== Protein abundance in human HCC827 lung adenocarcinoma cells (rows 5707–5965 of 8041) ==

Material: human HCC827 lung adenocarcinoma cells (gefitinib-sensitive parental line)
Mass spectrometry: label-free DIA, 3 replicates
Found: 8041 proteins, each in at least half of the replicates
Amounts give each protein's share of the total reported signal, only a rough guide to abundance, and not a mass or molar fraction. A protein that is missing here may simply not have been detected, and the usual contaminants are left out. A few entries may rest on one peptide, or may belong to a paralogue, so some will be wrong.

Rank,Gene name,Accession,Protein,Amount (ppm)
5707,CRBN,Q96SW2,Protein cereblon,15
5708,RSBN1L,Q6PCB5,Lysine-specific demethylase RSBN1L,15
5709,THBS1,P07996,Thrombospondin-1,15
5710,GTF2E2,P29084,Transcription initiation factor IIE subunit beta,15
5711,LMTK2,Q8IWU2,Serine/threonine-protein kinase LMTK2,15
5712,SMIM20,Q8N5G0,Small integral membrane protein 20,15
5713,TANK,Q92844,TRAF family member-associated NF-kappa-B activator,15
5714,SPOUT1,Q5T280,28S rRNA (uridine-N(3))-methyltransferase,15
5715,VPS26C,O14972,Vacuolar protein sorting-associated protein 26C,15
5716,SSH1,Q8WYL5,Protein phosphatase Slingshot homolog 1,15
5717,TLE1,Q04724,Transducin-like enhancer protein 1,15
5718,TRMT10A,Q8TBZ6,tRNA methyltransferase 10 homolog A,15
5719,RAB19,A4D1S5,Ras-related protein Rab-19,15
5720,ANKS3,Q6ZW76,Ankyrin repeat and SAM domain-containing protein 3,15
5721,TMEM179B,Q7Z7N9,Transmembrane protein 179B,15
5722,TRMT61B,Q9BVS5,"tRNA (adenine(58)-N(1))-methyltransferase, mitochondrial",15
5723,RREB1,Q92766,Ras-responsive element-binding protein 1,15
5724,CRLS1,Q9UJA2,Cardiolipin synthase (CMP-forming),15
5725,PFN3,P60673,Profilin-3,15
5726,TRAPPC10,P48553,Trafficking protein particle complex subunit 10,15
5727,YIPF3,Q9GZM5,Protein YIPF3,15
5728,GOLGA1,Q92805,Golgin subfamily A member 1,15
5729,ALG9,Q9H6U8,"Alpha-1,2-mannosyltransferase ALG9",15
5730,CENPK,Q9BS16,Centromere protein K,15
5731,SP3,Q02447,Transcription factor Sp3,15
5732,CDK5,Q00535,Cyclin-dependent kinase 5,15
5733,ERVMER34-1,Q9H9K5,Endogenous retroviral envelope protein HEMO,15
5734,MARVELD2,Q8N4S9,MARVEL domain-containing protein 2,15
5735,SELENOT,P62341,Thioredoxin reductase-like selenoprotein T,15
5736,ZFP62,Q8NB50,Zinc finger protein 62 homolog,15
5737,DNAJC17,Q9NVM6,DnaJ homolog subfamily C member 17,15
5738,FOXP1,Q9H334,Forkhead box protein P1,14
5739,IAH1,Q2TAA2,Isoamyl acetate-hydrolyzing esterase 1 homolog,14
5740,GPATCH8,Q9UKJ3,G patch domain-containing protein 8,14
5741,NSMCE4A,Q9NXX6,Non-structural maintenance of chromosomes element 4 homolog A,14
5742,IQGAP2,Q13576,Ras GTPase-activating-like protein IQGAP2,14
5743,TAGLN,Q01995,Transgelin,14
5744,HEXIM2,Q96MH2,Protein HEXIM2,14
5745,CCZ1B/CCZ1,P86790,Vacuolar fusion protein CCZ1 homolog B,14
5746,STX17,P56962,Syntaxin-17,14
5747,MT-ATP8,P03928,ATP synthase F(0) complex subunit 8,14
5748,FKRP,Q9H9S5,Ribitol 5-phosphate transferase FKRP,14
5749,ZNF22,P17026,Zinc finger protein 22,14
5750,TRMU,O75648,Mitochondrial tRNA-specific 2-thiouridylase 1,14
5751,EDRF1,Q3B7T1,Erythroid differentiation-related factor 1,14
5752,ARHGEF11,O15085,Rho guanine nucleotide exchange factor 11,14
5753,OGFRL1,Q5TC84,Opioid growth factor receptor-like protein 1,14
5754,STXBP4,Q6ZWJ1,Syntaxin-binding protein 4,14
5755,TUBB2B,Q9BVA1,Tubulin beta-2B chain,14
5756,NFIA,Q12857,Nuclear factor 1 A-type,14
5757,TRAF3IP1,Q8TDR0,TRAF3-interacting protein 1,14
5758,NUMBL,Q9Y6R0,Numb-like protein,14
5759,FAM210A,Q96ND0,Protein FAM210A,14
5760,SMAD2,Q15796,Mothers against decapentaplegic homolog 2,14
5761,PPP1R2,P41236,Protein phosphatase inhibitor 2,14
5762,DSCAML1,Q8TD84,Cell adhesion molecule DSCAML1,14
5763,MICU1,Q9BPX6,"Calcium uptake protein 1, mitochondrial",14
5764,SH3BP5L,Q7L8J4,SH3 domain-binding protein 5-like,14
5765,SELENOI,Q9C0D9,Ethanolaminephosphotransferase 1,14
5766,PEX19,P40855,Peroxisomal biogenesis factor 19,14
5767,USP8,P40818,Ubiquitin carboxyl-terminal hydrolase 8,14
5768,CAMKK2,Q96RR4,Calcium/calmodulin-dependent protein kinase kinase 2,14
5769,ARHGEF5,Q12774,Rho guanine nucleotide exchange factor 5,14
5770,BECN1,Q14457,Beclin-1,14
5771,FGF2,P09038,Fibroblast growth factor 2,14
5772,DCAF5,Q96JK2,DDB1- and CUL4-associated factor 5,14
5773,MND1,Q9BWT6,Meiotic nuclear division protein 1 homolog,14
5774,MLPH,Q9BV36,Melanophilin,14
5775,RGP1,Q92546,RAB6A-GEF complex partner protein 2,14
5776,RIOK1,Q9BRS2,Serine/threonine-protein kinase RIO1,14
5777,CYP24A1,Q07973,"1,25-dihydroxyvitamin D(3) 24-hydroxylase, mitochondrial",14
5778,EP400P1,Q6ZTU2,Putative EP400-like protein,14
5779,BCL9,O00512,B-cell CLL/lymphoma 9 protein,14
5780,NUDT22,Q9BRQ3,Uridine diphosphate glucose pyrophosphatase NUDT22,14
5781,MRPL35,Q9NZE8,Large ribosomal subunit protein bL35m,14
5782,SIN3B,O75182,Paired amphipathic helix protein Sin3b,14
5783,EBAG9,O00559,Receptor-binding cancer antigen expressed on SiSo cells,14
5784,PPP1R14A,Q96A00,Protein phosphatase 1 regulatory subunit 14A,14
5785,BOD1,Q96IK1,Biorientation of chromosomes in cell division protein 1,14
5786,PTDSS2,Q9BVG9,Phosphatidylserine synthase 2,14
5787,DCAF1,Q9Y4B6,DDB1- and CUL4-associated factor 1,14
5788,ARFGEF3,Q5TH69,Brefeldin A-inhibited guanine nucleotide-exchange protein 3,14
5789,LZIC,Q8WZA0,Protein LZIC,14
5790,NRF1,Q16656,Nuclear respiratory factor 1,14
5791,VNN1,O95497,Pantetheinase,14
5792,GIGYF1,O75420,GRB10-interacting GYF protein 1,14
5793,GMEB2,Q9UKD1,Glucocorticoid modulatory element-binding protein 2,14
5794,C6orf120,Q7Z4R8,UPF0669 protein C6orf120,14
5795,LIMK1,P53667,LIM domain kinase 1,14
5796,METAP1D,Q6UB28,"Methionine aminopeptidase 1D, mitochondrial",14
5797,GINS4,Q9BRT9,DNA replication complex GINS protein SLD5,14
5798,SOS2,Q07890,Son of sevenless homolog 2,14
5799,LYSMD2,Q8IV50,LysM and putative peptidoglycan-binding domain-containing protein 2,14
5800,TUSC1,Q2TAM9,Tumor suppressor candidate gene 1 protein,14
5801,CELSR1,Q9NYQ6,Cadherin EGF LAG seven-pass G-type receptor 1,14
5802,CARNMT1,Q8N4J0,Carnosine N-methyltransferase,14
5803,PHACTR4,Q8IZ21,Phosphatase and actin regulator 4,14
5804,EXOSC4,Q9NPD3,Exosome complex component RRP41,14
5805,SERINC1,Q9NRX5,Serine incorporator 1,14
5806,CCM2,Q9BSQ5,Cerebral cavernous malformations 2 protein,14
5807,EMC3,Q9P0I2,ER membrane protein complex subunit 3,14
5808,NUDT6,P53370,Nucleoside diphosphate-linked moiety X motif 6,14
5809,RCHY1,Q96PM5,RING finger and CHY zinc finger domain-containing protein 1,14
5810,DNAJC16,Q9Y2G8,DnaJ homolog subfamily C member 16,14
5811,ZWINT,O95229,Outer kinetochore KNL1 complex subunit ZWINT,14
5812,SREBF1,P36956,Sterol regulatory element-binding protein 1,14
5813,VAMP5,O95183,Vesicle-associated membrane protein 5,14
5814,UXT,Q9UBK9,Protein UXT,14
5815,IFI44,Q8TCB0,Interferon-induced protein 44,14
5816,MITD1,Q8WV92,MIT domain-containing protein 1,14
5817,CSTF2T,Q9H0L4,Cleavage stimulation factor subunit 2 tau variant,14
5818,SLC25A29,Q8N8R3,Mitochondrial basic amino acids transporter,14
5819,PIGH,Q14442,Phosphatidylinositol N-acetylglucosaminyltransferase subunit H,14
5820,BICD1,Q96G01,Protein bicaudal D homolog 1,14
5821,UQCC3,Q6UW78,Ubiquinol-cytochrome-c reductase complex assembly factor 3,14
5822,HMG20A,Q9NP66,High mobility group protein 20A,14
5823,CALCOCO1,Q9P1Z2,Calcium-binding and coiled-coil domain-containing protein 1,14
5824,Mgu,P10746,Uroporphyrinogen-III synthase,14
5825,ZNF546,Q86UE3,Zinc finger protein 546,14
5826,EAF1,Q96JC9,ELL-associated factor 1,14
5827,CHPF2,Q9P2E5,Chondroitin sulfate glucuronyltransferase,14
5828,TXNDC16,Q9P2K2,Thioredoxin domain-containing protein 16,14
5829,STRIP2,Q9ULQ0,Striatin-interacting protein 2,14
5830,EEF1AKMT4,P0DPD7,EEF1A lysine methyltransferase 4,14
5831,PABIR2,Q7Z309,PABIR family member 2,14
5832,NAV1,Q8NEY1,Neuron navigator 1,14
5833,CCDC127,Q96BQ5,Coiled-coil domain-containing protein 127,14
5834,GBA2,Q9HCG7,Non-lysosomal glucosylceramidase,14
5835,DEPDC5,O75140,GATOR1 complex protein DEPDC5,14
5836,DIP2A,Q14689,Disco-interacting protein 2 homolog A,14
5837,UVRAG,Q9P2Y5,UV radiation resistance-associated gene protein,14
5838,HAUS7,Q99871,HAUS augmin-like complex subunit 7,14
5839,RNF11,Q9Y3C5,RING finger protein 11,14
5840,TPD52L1,Q16890,Tumor protein D53,14
5841,JUN,P05412,Transcription factor Jun,14
5842,PRSS23,O95084,Serine protease 23,14
5843,QSOX1,O00391,Sulfhydryl oxidase 1,14
5844,FAS,P25445,Tumor necrosis factor receptor superfamily member 6,14
5845,PTAR1,Q7Z6K3,Protein prenyltransferase alpha subunit repeat-containing protein 1,14
5846,TASOR2,Q5VWN6,Protein TASOR 2,14
5847,SPTB,P11277,"Spectrin beta chain, erythrocytic",14
5848,FHIP2A,Q5W0V3,FHF complex subunit HOOK interacting protein 2A,14
5849,PTPN9,P43378,Tyrosine-protein phosphatase non-receptor type 9,14
5850,TMEM184C,Q9NVA4,Transmembrane protein 184C,14
5851,AGPAT5,Q9NUQ2,1-acyl-sn-glycerol-3-phosphate acyltransferase epsilon,14
5852,GLUL,P15104,Glutamine synthetase,14
5853,MYD88,Q99836,Myeloid differentiation primary response protein MyD88,14
5854,TMED3,Q9Y3Q3,Transmembrane emp24 domain-containing protein 3,14
5855,SDHD,O14521,"Succinate dehydrogenase [ubiquinone] cytochrome b small subunit, mitochondrial",14
5856,SGPP2,Q8IWX5,Sphingosine-1-phosphate phosphatase 2,14
5857,MFSD5,Q6N075,Molybdate-anion transporter,14
5858,OTUB2,Q96DC9,Ubiquitin thioesterase OTUB2,14
5859,KMT2C,Q8NEZ4,Histone-lysine N-methyltransferase 2C,14
5860,MANBAL,Q9NQG1,Protein MANBAL,14
5861,CTNNAL1,Q9UBT7,Alpha-catulin,14
5862,HABP4,Q5JVS0,Intracellular hyaluronan-binding protein 4,14
5863,MINDY3,Q9H8M7,Ubiquitin carboxyl-terminal hydrolase MINDY-3,14
5864,SLC25A15,Q9Y619,Mitochondrial ornithine transporter 1,13
5865,LPCAT3,Q6P1A2,Lysophospholipid acyltransferase 5,13
5866,GNB1L,Q9BYB4,Guanine nucleotide-binding protein subunit beta-like protein 1,13
5867,PTRHD1,Q6GMV3,Putative peptidyl-tRNA hydrolase PTRHD1,13
5868,TMEM263,Q8WUH6,Transmembrane protein 263,13
5869,TBC1D22A,Q8WUA7,TBC1 domain family member 22A,13
5870,RRAD,P55042,GTP-binding protein RAD,13
5871,TVP23B,Q9NYZ1,Golgi apparatus membrane protein TVP23 homolog B,13
5872,UPRT,Q96BW1,Uracil phosphoribosyltransferase homolog,13
5873,C11orf54,Q9H0W9,Ester hydrolase C11orf54,13
5874,LLPH,Q9BRT6,Protein LLP homolog,13
5875,CYTH2,Q99418,Cytohesin-2,13
5876,MTF2,Q9Y483,Metal-response element-binding transcription factor 2,13
5877,CHDH,Q8NE62,"Choline dehydrogenase, mitochondrial",13
5878,FNTB,P49356,Protein farnesyltransferase subunit beta,13
5879,NRDE2,Q9H7Z3,Nuclear exosome regulator NRDE2,13
5880,ESS2,Q96DF8,Splicing factor ESS-2 homolog,13
5881,TBC1D20,Q96BZ9,TBC1 domain family member 20,13
5882,BBS2,Q9BXC9,BBSome complex member BBS2,13
5883,MED11,Q9P086,Mediator of RNA polymerase II transcription subunit 11,13
5884,FAM83G,A6ND36,Protein FAM83G,13
5885,NUDT15,Q9NV35,Nucleotide triphosphate diphosphatase NUDT15,13
5886,UBXN6,Q9BZV1,UBX domain-containing protein 6,13
5887,USP11,P51784,Ubiquitin carboxyl-terminal hydrolase 11,13
5888,OFD1,O75665,Centriole and centriolar satellite protein OFD1,13
5889,SH3BP2,P78314,SH3 domain-binding protein 2,13
5890,CDC25B,P30305,M-phase inducer phosphatase 2,13
5891,ABCD1,P33897,ATP-binding cassette sub-family D member 1,13
5892,MRPL30,Q8TCC3,Large ribosomal subunit protein uL30m,13
5893,SPINDOC,Q9BUA3,Spindlin interactor and repressor of chromatin-binding protein,13
5894,RNASET2,O00584,Ribonuclease T2,13
5895,KLF5,Q13887,Krueppel-like factor 5,13
5896,DLG5,Q8TDM6,Disks large homolog 5,13
5897,DDHD2,O94830,Triacylglycerol hydrolase DDHD2,13
5898,CMC4,P56277,Cx9C motif-containing protein 4,13
5899,MPZL1,O95297,Myelin protein zero-like protein 1,13
5900,GTF2E1,P29083,General transcription factor IIE subunit 1,13
5901,B3GLCT,Q6Y288,"Beta-1,3-glucosyltransferase",13
5902,NHS,Q6T4R5,Actin remodeling regulator NHS,13
5903,FADS3,Q9Y5Q0,Fatty acid desaturase 3,13
5904,OSBPL10,Q9BXB5,Oxysterol-binding protein-related protein 10,13
5905,RNASEH2B,Q5TBB1,Ribonuclease H2 subunit B,13
5906,CREB1,P16220,Cyclic AMP-responsive element-binding protein 1,13
5907,RXRA,P19793,Retinoic acid receptor RXR-alpha,13
5908,NANP,Q8TBE9,N-acylneuraminate-9-phosphatase,13
5909,CLK3,P49761,Dual specificity protein kinase CLK3,13
5910,VARS2,Q5ST30,"Valine--tRNA ligase, mitochondrial",13
5911,ATG101,Q9BSB4,Autophagy-related protein 101,13
5912,FHL1,Q13642,Four and a half LIM domains protein 1,13
5913,COG6,Q9Y2V7,Conserved oligomeric Golgi complex subunit 6,13
5914,RAPH1,Q70E73,Ras-associated and pleckstrin homology domains-containing protein 1,13
5915,GPCPD1,Q9NPB8,Glycerophosphocholine phosphodiesterase GPCPD1,13
5916,UGCG,Q16739,Ceramide glucosyltransferase,13
5917,CRELD2,Q6UXH1,Protein disulfide isomerase CRELD2,13
5918,WWC3,Q9ULE0,Protein WWC3,13
5919,SELENOM,Q8WWX9,Selenoprotein M,13
5920,GAL,P22466,Galanin peptides,13
5921,ARMC9,Q7Z3E5,LisH domain-containing protein ARMC9,13
5922,MTRES1,Q9P0P8,Mitochondrial transcription rescue factor 1,13
5923,KANSL1,Q7Z3B3,KAT8 regulatory NSL complex subunit 1,13
5924,SEZ6L2,Q6UXD5,Seizure 6-like protein 2,13
5925,PKLR,P30613,Pyruvate kinase PKLR,13
5926,TPST1,O60507,Protein-tyrosine sulfotransferase 1,13
5927,NFATC2IP,Q8NCF5,NFATC2-interacting protein,13
5928,LHPP,Q9H008,Phospholysine phosphohistidine inorganic pyrophosphate phosphatase,13
5929,IREB2,P48200,Iron-responsive element-binding protein 2,13
5930,SLC28A3,Q9HAS3,Solute carrier family 28 member 3,13
5931,PEX16,Q9Y5Y5,Peroxisomal membrane protein PEX16,13
5932,NEK4,P51957,Serine/threonine-protein kinase Nek4,13
5933,CCDC12,Q8WUD4,Coiled-coil domain-containing protein 12,13
5934,KYAT1,Q16773,Kynurenine--oxoglutarate transaminase 1,13
5935,WRAP53,Q9BUR4,Telomerase Cajal body protein 1,13
5936,COL6A1,P12109,Collagen alpha-1(VI) chain,13
5937,FAM185A,Q8N0U4,Protein FAM185A,13
5938,GALK2,Q01415,N-acetylgalactosamine kinase,13
5939,CNOT8,Q9UFF9,CCR4-NOT transcription complex subunit 8,13
5940,ARHGAP21,Q5T5U3,Rho GTPase-activating protein 21,13
5941,TFE3,P19532,Transcription factor E3,13
5942,HERC1,Q15751,Probable E3 ubiquitin-protein ligase HERC1,13
5943,LIPA,P38571,Lysosomal acid lipase/cholesteryl ester hydrolase,13
5944,WDR45,Q9Y484,WD repeat domain phosphoinositide-interacting protein 4,13
5945,DALRD3,Q5D0E6,DALR anticodon-binding domain-containing protein 3,13
5946,EPHX2,P34913,Bifunctional epoxide hydrolase 2,13
5947,PDSS1,Q5T2R2,All trans-polyprenyl-diphosphate synthase PDSS1,13
5948,FARP2,O94887,"FERM, ARHGEF and pleckstrin domain-containing protein 2",13
5949,ITM2B,Q9Y287,Integral membrane protein 2B,13
5950,ZBTB38,Q8NAP3,Zinc finger and BTB domain-containing protein 38,13
5951,ZDHHC3,Q9NYG2,Palmitoyltransferase ZDHHC3,13
5952,ZFAND2B,Q8WV99,AN1-type zinc finger protein 2B,13
5953,CIZ1,Q9ULV3,Cip1-interacting zinc finger protein,13
5954,DTX2,Q86UW9,Probable E3 ubiquitin-protein ligase DTX2,13
5955,ZKSCAN8,Q15776,Zinc finger protein with KRAB and SCAN domains 8,13
5956,PIP5K1A,Q99755,Phosphatidylinositol 4-phosphate 5-kinase type-1 alpha,13
5957,DCBLD2,Q96PD2,"Discoidin, CUB and LCCL domain-containing protein 2",13
5958,JMY,Q8N9B5,Junction-mediating and -regulatory protein,13
5959,SYS1,Q8N2H4,Protein SYS1 homolog,13
5960,UHRF2,Q96PU4,E3 ubiquitin-protein ligase UHRF2,13
5961,MT-ND4,P03905,NADH-ubiquinone oxidoreductase chain 4,13
5962,SNAPIN,O95295,SNARE-associated protein Snapin,13
5963,SHKBP1,Q8TBC3,SH3KBP1-binding protein 1,13
5964,SP1,P08047,Transcription factor Sp1,13
5965,PHF20,Q9BVI0,PHD finger protein 20,13